Enoyl reductase (ER) domain-containing protein (LOC111772842) in Equus caballus

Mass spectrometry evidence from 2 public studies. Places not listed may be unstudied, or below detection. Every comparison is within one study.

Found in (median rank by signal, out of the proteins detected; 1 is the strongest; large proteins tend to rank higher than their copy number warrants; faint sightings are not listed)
- dental pulp [rank 600 of 880 (1 study)]
- deep digital flexor tendon [rank 1900 of 3900 (1 study)]
- superficial digital flexor tendon [rank 2300 of 4600 (1 study)]
- common digital extensor tendon [rank 2100 of 3800 (1 study)]